LOC123060546 – Phospholipase D in Triticum aestivum [A0A3B6EEL3]

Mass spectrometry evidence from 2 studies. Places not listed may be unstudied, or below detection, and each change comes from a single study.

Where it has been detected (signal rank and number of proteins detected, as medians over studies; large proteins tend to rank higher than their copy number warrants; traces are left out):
* root | #120 of 6100 (1 study)
* wheat flour | #550 of 1900 (1 study)
* sourdough bread (microbial community with Triticum aestivum) | #1000 of 1800 (1 study)